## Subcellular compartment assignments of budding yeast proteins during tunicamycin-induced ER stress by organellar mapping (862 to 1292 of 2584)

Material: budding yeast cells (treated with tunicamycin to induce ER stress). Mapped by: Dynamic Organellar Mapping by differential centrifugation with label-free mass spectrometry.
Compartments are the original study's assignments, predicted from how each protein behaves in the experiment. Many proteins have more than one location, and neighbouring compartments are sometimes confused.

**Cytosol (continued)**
Symbol	Note
URA3	
URA4	
URA5	
URA6	
URA7	
URA8	
URE2	
URH1	
UTR4	
VHS2	
VID27	
VID28	
VIP1	
VMS1	
VPS29	
VPS9	
WHI3	
WRS1	
WWM1	
XKS1	
XRN1	
YAR1	
YBL036C	
YBL055C	
YBR085C-A	
YBR225W	
YCK2	annotated in UniProt as cell membrane
YCP4	
YCR090C	
YDL086W	
YDL124W	
YDR239C	
YDR248C	
YDR341C	
YDR391C	
YEF3	
YEL1	
YER134C	
YFR006W	annotated in UniProt as membrane
YFR016C	
YGL039W	
YGL082W	
YGL185C	
YGR054W	
YGR111W	
YGR117C	
YGR122W	
YGR210C	
YGR237C	
YGR250C	
YHR020W	
YHR112C	
YHR138C	
YIL108W	
YIL161W	
YIR035C	
YJL055W	
YJL068C	
YJR096W	
YKE2	annotated in UniProt as nucleus
YKL023W	
YKL069W	
YKR018C	
YLL032C	
YLR126C	
YLR149C	
YLR177W	
YLR179C	
YLR225C	
YLR257W	
YLR287C	
YLR345W	
YML131W	annotated in UniProt as membrane
YMR027W	
YMR074C	
YMR090W	
YMR099C	
YMR1	
YMR178W	
YMR196W	
YMR226C	
YMR315W	
YNK1	
YNL040W	
YNL108C	
YNL134C	
YNL234W	
YNL247W	
YOL057W	
YOL098C	
YOR283W	
YOR289W	
YOR296W	
YOR385W	
YPD1	
YPK1	
YPK2	
YPK3	
YPL067C	
YPL225W	
YPL245W	
YPL247C	
YPR1	
YPR127W	
YPR147C	annotated in UniProt as lipid droplet and membrane
YPR148C	
YPR172W	
YPT10	annotated in UniProt as cell membrane and vesicle
YPT52	annotated in UniProt as cell membrane and endoplasmic reticulum
YPT6	annotated in UniProt as cell membrane
YPT7	annotated in UniProt as late endosome and vacuole
YRB30	
YUH1	
YVH1	
ZPR1	
ZTA1	
ZUO1	
ZWF1	

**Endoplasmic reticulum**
Gene	Note
AIM14	
ALE1	
ALG1	
ALG11	
ALG12	
ALG13	
ALG2	
ALG5	
ALG9	
ARE2	
BFR1	
BOS1	
BST1	
CAB5	
CBR1	annotated in UniProt as mitochondrion
CDC1	
CDS1	
CHO1	
CHO2	
CNE1	
CPR5	
CSG2	
CUE4	
CWH41	
CWH43	
CYB5	
DAP1	
DFM1	
DGK1	
DJP1	annotated in UniProt as cytoplasm
DPL1	
DPM1	
DSL1	
ELO3	
EMA19	
EMC1	
EMC10	
EMC2	
EMC3	
EMC4	
EMC5	
EPS1	
ERG1	
ERG11	
ERG24	
ERG26	
ERG28	
ERG29	
ERG3	
ERG4	
ERG5	
ERG9	
ERJ5	
ERO1	
ERP4	
ERV2	
EUG1	
EXP1	
FAR10	
FAR7	
FAR8	
FLC1	
GAA1	
GET1	
GET2	
GPI12	
GPI13	
GPI16	
GPI17	
GPT2	
GSF2	
GTB1	
HLJ1	
HMG1	
HMG2	
HMX1	
HRD3	
IFA38	
INP54	
IRE1	
IST2	annotated in UniProt as cell membrane
JEM1	
KAR2	
KRE5	
LAC1	
LAG1	
LAS21	
LCB1	
LCB2	
LCB3	
LHS1	
LIP1	
LNP1	
LOA1	
LRO1	
MCD4	
MGA2	
MMM1	
MNL2	
MNS1	
MPD1	
MPD2	
MSC1	
MSC2	
MSC7	
NCP1	
NNF2	
NSG2	
NTE1	
NUS1	
NVJ2	
OLE1	
OPI3	
ORM2	
OSH6	
OST1	
OST3	
OST6	
OSW7	
PBN1	
PBR1	
PDI1	
PEX29	annotated in UniProt as peroxisome
PEX30	annotated in UniProt as peroxisome
PGA2	
PGA3	
PHO86	
PHO88	
PIS1	
PKR1	
PMT1	
PMT2	
PMT3	
PMT4	
PMT6	
RER2	
RFT1	
ROT2	
RTN1	
SAC1	
SBH1	
SCJ1	
SCS2	
SCS3	
SCS7	
SCT1	
SEC11	
SEC12	
SEC20	
SEC39	
SEC61	
SEC62	
SEC63	
SEC66	
SEC72	annotated in UniProt as cytoplasm
SED4	
SEY1	
SHE10	annotated in UniProt as mitochondrion
SHR3	
SIL1	
SLC1	annotated in UniProt as lipid droplet
SNL1	
SPC2	
SPC3	
SPF1	
SRP101	
SRP102	
SSH1	
SSM4	
SSS1	
STE24	
STT3	
SUR2	
SWP1	
TCB1	
TCB2	
TCB3	
TED1	
TIP20	
TSC13	
TYW1	
UBC6	
UBP1	
UBX2	
UBX7	
UFE1	
ULI1	
USA1	
USE1	
VOA1	
VPH2	
VPS70	
WBP1	
YBR096W	
YDR476C	
YEL043W	
YET1	
YET3	
YGL140C	
YHR045W	
YIM1	annotated in UniProt as lipid droplet and mitochondrion
YJR015W	
YNR021W	
YOP1	
YOS9	
YPR063C	
YPR114W	

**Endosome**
Gene	Note
ATG20	
ATG21	
BRO1	
COS6	
COS9	
DID2	
DID4	
DOA4	
ENT3	annotated in UniProt as cytoplasm and Golgi
HSE1	
HSV2	
IST1	
MON2	annotated in UniProt as Golgi
MVP1	
PEP12	
PEP3	
PEP5	
PEP8	
SNF7	
SNX3	
SNX4	
SNX41	
VPS13	
VPS15	
VPS16	
VPS17	annotated in UniProt as endomembrane system
VPS21	
VPS24	
VPS27	
VPS3	annotated in UniProt as cytoplasm
VPS30	
VPS33	
VPS34	
VPS35	
VPS38	
VPS4	
VPS5	
VPS8	annotated in UniProt as Golgi
VTA1	
VTH2	annotated in UniProt as Golgi
YPT35	
YPT53	annotated in UniProt as cell membrane

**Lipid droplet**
Gene	Note
ERG6	annotated in UniProt as microsome and mitochondrion
ERG7	
LDH1	
PET10	
TGL1	
TGL3	
TGL4	

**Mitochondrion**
Gene name	Note
AAC1	
AAT1	
ABF2	
ACH1	annotated in UniProt as cytoplasm
ACO1	
ACO2	
ACP1	
ADH3	
ADH4	
AEP2	
AFG1	
AFG3	
AGC1	
AIM10	
AIM17	
AIM23	
AIM24	
AIM25	
AIM41	
AIM45	
AIM46	
AIM9	
ALD4	
ALD5	
ALO1	
ALT1	
ARG2	
ARG5,6	
ARG7	
ARG8	
ARH1	
ATM1	
ATP1	
ATP11	
ATP12	
ATP14	
ATP2	
ATP20	
ATP3	
ATP4	
ATP5	
ATP7	
BAT1	
BIO2	
BNA4	
CAF4	
CAT5	
CBP2	
CBP3	
CBP6	
CCE1	
CCM1	
CCP1	
CEM1	
CIR1	
CIR2	
CIT1	